# Mus musculus Nme2, Nucleoside diphosphate kinase B [Q01768] (entries 1 to 267 of 534)

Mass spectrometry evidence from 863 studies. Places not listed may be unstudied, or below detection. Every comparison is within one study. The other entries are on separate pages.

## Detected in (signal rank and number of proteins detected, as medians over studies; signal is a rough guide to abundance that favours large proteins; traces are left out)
NCU10K cells  rank 3 of 3600 (1 study)
lung adenocarcinoma cells  rank 15 of 5500 (1 study)
small cell lung cancer cells  rank 18 of 5700 (1 study)
Pfa1 cells  rank 18 of 4100 (1 study)
gastruloids  rank 23 of 5000 (1 study)
GT1-7 cells  rank 21 of 3700 (1 study)
calvarial osteoblasts  rank 24 of 4800 (1 study)
ileum  rank 14 of 1600 (1 study)
pluripotent stem cells  rank 33 of 7000 (1 study)
LM3 cells  rank 30 of 5800 (1 study)
neocortex  rank 37 of 5100 (1 study)
fibroblasts  rank 40 of 4800 (1 study)
head  rank 44 of 5800 (1 study)
bEnd.3 cells  rank 46 of 5300 (2 studies, 36 to 55)
NIH-3T3 cells  rank 40 of 3900 (9 studies, middle half 19 to 190)
cytotoxic T cells  rank 52 of 6600 (5 studies, 43 to 240)
bone marrow-derived macrophages (Mus musculus with Mycobacterium avium)  rank 31 of 2100 (1 study)
preosteoclasts  rank 50 of 5600 (1 study)
pericytes  rank 48 of 5000 (1 study)
BV-2 cells  rank 46 of 4300 (4 studies, 26 to 140)
spleen T cells  rank 41 of 3300 (1 study)
pancreatic islets  rank 55 of 5700 (6 studies, 20 to 240)
mast cells  rank 59 of 6600 (1 study)
reprogrammed hepatocytes  rank 45 of 3800 (1 study)
Hepa 1-6 cells  rank 58 of 6100 (2 studies, 47 to 68)
cortical projection neurons  rank 28 of 1400 (1 study)
tenocytes  rank 62 of 6200 (1 study)
iKras PDAC cells  rank 58 of 5100 (1 study)
skin fibroblasts  rank 60 of 5400 (1 study)
γδT17 cells  rank 64 of 6100 (1 study)
activated splenocytes  rank 60 of 5000 (1 study)
T-cell blasts  rank 55 of 4100 (1 study)
cancer-associated fibroblasts  rank 64 of 5500 (1 study)
CGR8 cells  rank 68 of 6000 (1 study)
immortalized bone marrow-derived macrophages  rank 64 of 4400 (5 studies, 43 to 240)
rectus femoris muscle  rank 51 of 2700 (1 study)
RIL-175 cells  rank 43 of 1900 (1 study)
cortical cultures (Mus musculus with Human alphaherpesvirus 1)  rank 64 of 4100 (1 study)
E0771 cells  rank 79 of 6000 (1 study)
hematopoietic progenitor cells  rank 83 of 6600 (1 study)
AML cells  rank 77 of 5600 (1 study)
tail tendon  rank 50 of 2300 (1 study)
peritoneal mast cells  rank 73 of 4700 (1 study)
MIN6 cells  rank 59 of 3000 (1 study)
bone marrow inflammatory monocytes  rank 89 of 6700 (1 study)
AML12 cells  rank 83 of 5600 (2 studies, 22 to 140)
colon (Mus musculus with Citrobacter rodentium)  rank 78 of 4700 (1 study)
peritoneal exudate cells  rank 80 of 4700 (1 study)
Y1 cells  rank 68 of 3400 (1 study)
activated T cells  rank 56 of 2300 (1 study)
orthotopic ovarian tumor  rank 36 of 930 (1 study)
activated B cells  rank 100 of 7800 (2 studies, 48 to 160)
thymus  rank 110 of 7800 (3 studies, 42 to 110)
CD8+ T cells  rank 93 of 5700 (13 studies, middle half 37 to 150)
testis  rank 93 of 5200 (9 studies, middle half 64 to 130)
embryonic stem cells  rank 92 of 5000 (22 studies, middle half 51 to 260)
small intestine  rank 100 of 6000 (2 studies, 43 to 160)
Ba/F3 cells  rank 92 of 4900 (3 studies, 49 to 120)
cortical cultures  rank 68 of 2700 (2 studies)
B16 cells  rank 99 of 5600 (1 study)
retinal progenitor cells  rank 92 of 4700 (1 study)
preCFU-E bone marrow progenitors  rank 91 of 4400 (1 study)
granulosa cells  rank 81 of 3200 (1 study)
embryonic fibroblasts  rank 100 of 5000 (25 studies, middle half 34 to 230)
right atrium  rank 110 of 5500 (2 studies, 100 to 110)
mIMCD-3 cells  rank 110 of 5100 (2 studies, 70 to 140)
CD4+ T cells  rank 110 of 5900 (8 studies, middle half 72 to 160)
preMegE bone marrow progenitors  rank 97 of 4200 (1 study)
right ventricle  rank 100 of 4900 (3 studies, 100 to 230)
RAW264.7 cells (Mus musculus with Streptococcus suis)  rank 80 of 2800 (1 study)
left atrium  rank 110 of 5300 (2 studies)
MutuDC cells  rank 120 of 6400 (1 study)
immortalized macrophages  rank 91 of 3400 (2 studies, 70 to 110)
lung fibroblasts  rank 130 of 7100 (1 study)
pancreas  rank 83 of 2700 (5 studies, 48 to 220)
C2C12 myoblasts  rank 66 of 1700 (1 study)
back skin  rank 96 of 3600 (1 study)
cortico-hippocampal neurons  rank 99 of 3800 (1 study)
left ventricle  rank 110 of 4800 (5 studies, 92 to 250)
LLC cells  rank 120 of 5500 (1 study)
Pfa1 embryonic fibroblasts  rank 72 of 1900 (1 study)
bone marrow-derived dendritic cells  rank 89 of 2900 (2 studies, 65 to 110)
muscle-tendon junction  rank 99 of 3400 (1 study)
lymph node T cells  rank 140 of 7000 (1 study)
CLU177 cells  rank 110 of 4100 (1 study)
mixed forebrain culture  rank 100 of 3300 (1 study)
bone marrow monocytes  rank 120 of 4100 (1 study)
microglia  rank 140 of 5600 (10 studies, middle half 96 to 440)
tendon  rank 110 of 3600 (1 study)
quadriceps muscle  rank 94 of 2600 (2 studies, 86 to 100)
bone marrow-derived dendritic cells (Mus musculus with Murine coronavirus)  rank 94 of 2600 (1 study)
kidney glomerulus  rank 180 of 8800 (1 study)
cultured microglia  rank 160 of 7000 (1 study)
suprachiasmatic nucleus  rank 74 of 1500 (1 study)
liver sinusoidal endothelial cells  rank 160 of 6500 (1 study)
BMA3.1A7 cells  rank 140 of 5500 (1 study)
adipose tissue  rank 160 of 6500 (1 study)
splenic red pulp macrophages  rank 160 of 6400 (1 study)
epididymal white adipose tissue  rank 140 of 4600 (4 studies, 100 to 340)
peritoneal macrophages  rank 170 of 6800 (1 study)
glomerulus  rank 130 of 4200 (5 studies, 100 to 810)
lung tumor-derived cells  rank 89 of 1800 (1 study)
Hoxb8 progenitor cells  rank 150 of 4800 (1 study)
hippocampal slice culture  rank 90 of 1800 (1 study)
C2C12 cells  rank 180 of 7200 (1 study)
saliva  rank 110 of 2700 (1 study)
renal proximal tubule cells  rank 98 of 2000 (1 study)
corpus callosum  rank 160 of 5100 (2 studies)
abscess interface (Mus musculus with Staphylococcus aureus)  rank 100 of 2200 (1 study)
gastrocnemius muscle  rank 97 of 1800 (7 studies, 44 to 150)
soleus muscle  rank 120 of 2700 (7 studies, 49 to 290)
MPC3 cells  rank 120 of 2500 (1 study)
Renca cells  rank 70 of 920 (1 study)
kidney abscess (Mus musculus with Staphylococcus aureus)  rank 110 of 2100 (1 study)
IMG microglial cells  rank 200 of 7700 (2 studies, 95 to 310)
prostate  rank 130 of 3100 (2 studies, 41 to 220)
T cells  rank 170 of 5100 (4 studies, 38 to 420)
kidney medullary cells  rank 150 of 4200 (1 study)
tibialis anterior muscle  rank 100 of 1900 (4 studies, 51 to 130)
kidney  rank 160 of 4600 (27 studies, middle half 47 to 320)
MEF cells  rank 170 of 5100 (1 study)
gonadal white adipocytes  rank 220 of 7600 (1 study)
heart left ventricle  rank 130 of 2500 (6 studies, 82 to 520)
cardiomyocytes  rank 180 of 5500 (3 studies, 150 to 600)
forebrain  rank 180 of 4700 (2 studies, 96 to 260)
skeletal muscle  rank 150 of 3300 (15 studies, middle half 100 to 200)
MC3T3 cells  rank 57 of 480 (1 study)
cortex  rank 130 of 2500 (5 studies, 73 to 730)
natural killer cells  rank 180 of 4600 (2 studies, 140 to 220)
neuroblastoma tumor  rank 240 of 8200 (2 studies, 110 to 380)
circle of Willis  rank 170 of 4000 (1 study)
pancreatic cancer organoids  rank 200 of 5100 (1 study)
Neuro-2a cells  rank 210 of 5200 (4 studies, 47 to 390)
leukemia stem cells  rank 230 of 6100 (2 studies, 21 to 440)
spermatogonia  rank 230 of 5900 (2 studies, 140 to 310)
glomeruli  rank 290 of 9700 (1 study)
liver  rank 190 of 4300 (84 studies, middle half 120 to 350)
C2C12 myotubes  rank 180 of 3800 (3 studies, 19 to 490)
brainstem  rank 210 of 5000 (2 studies, 150 to 270)
B16-F10 cells  rank 260 of 7400 (1 study)
lung  rank 220 of 5400 (20 studies, middle half 140 to 360)
intestine  rank 270 of 7600 (3 studies, 37 to 320)
embryonic cerebral cortex  rank 240 of 6200 (2 studies, 61 to 420)
aorta  rank 210 of 4400 (3 studies, 58 to 270)
forepaw  rank 180 of 3500 (1 study)
spleen  rank 250 of 6300 (12 studies, middle half 110 to 380)
heart  rank 180 of 3300 (36 studies, middle half 120 to 230)
neural progenitor cells  rank 150 of 2400 (3 studies, 140 to 230)
spleen B cells  rank 250 of 5900 (2 studies, 110 to 380)
humerus  rank 50 of 240 (1 study)
pancreatic beta cells  rank 170 of 2700 (2 studies, 72 to 260)
hippocampal neurons  rank 280 of 7300 (2 studies, 140 to 410)
3T3-L1 adipocytes  rank 180 of 3000 (1 study)
forearm bone  rank 260 of 6400 (1 study)
cortical thymic epithelial cells  rank 180 of 2900 (1 study)
RAW264.7 cells  rank 230 of 4900 (5 studies, 26 to 440)
stomach  rank 290 of 7700 (3 studies, 260 to 360)
kidney tubules  rank 260 of 6100 (2 studies, 200 to 320)
muscle stem cells  rank 260 of 5900 (2 studies, 170 to 350)
intestinal organoids  rank 230 of 4600 (3 studies, 95 to 360)
kidney cortex  rank 140 of 1700 (2 studies, 59 to 230)
pre-B cells  rank 190 of 3000 (2 studies, 48 to 330)
femur  rank 210 of 3700 (2 studies, 100 to 320)
cortical neurons  rank 240 of 4900 (9 studies, middle half 150 to 660)
subcutaneous white adipose tissue  rank 270 of 6100 (3 studies, 76 to 400)
small mesenteric artery  rank 120 of 1100 (1 study)
primary neurons  rank 250 of 5000 (2 studies, 240 to 260)
marginal zone B cells  rank 250 of 4900 (1 study)
splenic marginal zone B cells  rank 250 of 4900 (1 study)
sciatic nerve  rank 270 of 5500 (6 studies, 97 to 430)
cortical astrocytes  rank 120 of 1200 (1 study)
liver-recruited macrophages  rank 250 of 4600 (1 study)
bone marrow-derived macrophages  rank 220 of 3600 (11 studies, middle half 86 to 450)
neural stem cells  rank 220 of 3600 (4 studies, 65 to 310)
Paneth cells  rank 250 of 4600 (1 study)
spinal cord  rank 210 of 3300 (5 studies, 110 to 560)
diaphragm  rank 290 of 6100 (1 study)
seminal vesicle  rank 87 of 560 (1 study)
brown adipose tissue  rank 210 of 3300 (11 studies, middle half 170 to 250)
glomerular endothelial cells  rank 240 of 4000 (1 study)
Purkinje cells  rank 190 of 2600 (1 study)
lymph node fibroblastic reticular cells  rank 200 of 2800 (1 study)
calvaria  rank 260 of 4600 (1 study)
pelvis  rank 300 of 6100 (1 study)
oocytes and preimplantation embryos  rank 210 of 2600 (1 study)
Paneth cells (Mus musculus with Salmonella enterica)  rank 270 of 4600 (1 study)
synovial fluid  rank 180 of 2000 (1 study)
mammary tumor cells  rank 220 of 2800 (2 studies, 82 to 350)
cerebral cortex  rank 270 of 4300 (13 studies, middle half 120 to 660)
Th17 cells  rank 230 of 3100 (1 study)
superior mesenteric artery  rank 210 of 2400 (1 study)
cardiac outflow tract  rank 330 of 6200 (1 study)
extensor digitorum longus muscle  rank 250 of 3400 (2 studies, 190 to 300)
skin  rank 210 of 2600 (3 studies, 130 to 220)
paw skin  rank 360 of 6900 (2 studies, 300 to 410)
ovary  rank 360 of 6900 (2 studies, 30 to 690)
lung neutrophils  rank 270 of 4000 (2 studies, 180 to 360)
peripheral nerve  rank 240 of 2900 (1 study)
middle cerebral artery  rank 140 of 1100 (1 study)
muscle  rank 200 of 2200 (2 studies, 160 to 250)
colon  rank 250 of 3200 (9 studies, middle half 95 to 430)
brain endothelial cells  rank 290 of 4300 (5 studies, 140 to 420)
intestinal juice  rank 86 of 370 (1 study)
large intestine  rank 390 of 7300 (1 study)
Hoxb8-derived neutrophils  rank 290 of 3900 (1 study)
lacrimal gland  rank 180 of 1500 (1 study)
alveolar macrophages  rank 290 of 4000 (1 study)
striatum  rank 320 of 4600 (8 studies, middle half 140 to 500)
cornea (Mus musculus with Homo sapiens)  rank 140 of 830 (1 study)
hypothalamus  rank 270 of 3300 (7 studies, 130 to 900)
trachea  rank 170 of 1300 (1 study)
hepatocytes  rank 280 of 3600 (4 studies, 160 to 390)
spermatocytes  rank 400 of 7000 (1 study)
LSK hematopoietic stem and progenitor cells  rank 190 of 1500 (1 study)
tear fluid  rank 180 of 1300 (2 studies, 110 to 240)
primary hepatocytes  rank 340 of 4900 (2 studies, 290 to 400)
J774A.1 cells  rank 380 of 5900 (1 study)
bone marrow neutrophils  rank 300 of 3700 (4 studies, 130 to 350)
embryonic heart ventricle  rank 110 of 500 (1 study)
gonadal adipose tissue  rank 400 of 6400 (1 study)
visceral adipose tissue  rank 400 of 6300 (2 studies, 170 to 620)
podocytes  rank 370 of 5500 (2 studies, 140 to 610)
subcutaneous adipose tissue  rank 400 of 6200 (2 studies, 190 to 620)
ascites  rank 200 of 1500 (2 studies, 170 to 240)
prefrontal cortex  rank 380 of 5100 (3 studies, 230 to 650)
cochlea  rank 190 of 1300 (1 study)
astrocytes  rank 440 of 6800 (2 studies, 100 to 780)
brain  rank 360 of 4400 (42 studies, middle half 180 to 580)
fetal liver HSPCs  rank 330 of 3800 (1 study)
spinal cord macrophages  rank 500 of 8400 (1 study)
mesangial cells  rank 330 of 3500 (1 study)
primary myoblasts  rank 370 of 4100 (1 study)
cornea  rank 180 of 1000 (2 studies, 120 to 240)
intestinal dendritic cells  rank 140 of 580 (1 study)
aortic arch  rank 260 of 1900 (2 studies, 220 to 300)
cultured hippocampal neurons  rank 400 of 4400 (1 study)
intestinal epithelial cells  rank 520 of 7300 (1 study)
cecum  rank 400 of 4200 (1 study)
bronchoalveolar lavage fluid  rank 200 of 1100 (3 studies, 160 to 200)
bone marrow  rank 310 of 2600 (4 studies, 140 to 460)
round spermatids  rank 480 of 6100 (2 studies, 99 to 870)
naive CD8+ T cells  rank 420 of 4700 (2 studies, 420 to 430)
splenic CD4+ T cells  rank 260 of 1700 (1 study)
cerebellum  rank 350 of 3200 (10 studies, middle half 190 to 500)
pulmonary artery smooth muscle cells  rank 300 of 2200 (1 study)
hepatoma cells  rank 590 of 8600 (1 study)
jejunum  rank 430 of 4500 (4 studies, 41 to 580)
gonadal white adipose tissue  rank 210 of 1000 (1 study)
periodontal ligament  rank 140 of 500 (1 study)
hippocampus  rank 410 of 3900 (39 studies, middle half 130 to 620)
embryo head  rank 560 of 7400 (1 study)
gastric epithelial cells  rank 430 of 4400 (1 study)
midbrain  rank 470 of 5100 (1 study)
CT26 cells  rank 310 of 2100 (1 study)
B cells  rank 470 of 4700 (2 studies, 210 to 730)
neural retina  rank 540 of 6200 (2 studies, 160 to 920)
dorsal root ganglion macrophages  rank 300 of 1900 (1 study)
cortical neurons (Mus musculus with West Nile virus)  rank 480 of 4800 (1 study)
colon epithelial cells  rank 500 of 4700 (5 studies, 120 to 1100)
embryo  rank 550 of 5400 (2 studies, 88 to 1000)
lung tumor  rank 540 of 5000 (2 studies, 220 to 860)
sublingual gland  rank 480 of 3900 (1 study)
naive CD4+ T cells  rank 370 of 2300 (2 studies, 320 to 430)
EpH4 cells  rank 340 of 1800 (1 study)
bone marrow pro/pre-B cells  rank 520 of 4200 (1 study)
ear dermis  rank 360 of 2000 (1 study)
cortical GFP-negative cells  rank 520 of 3900 (2 studies, 330 to 700)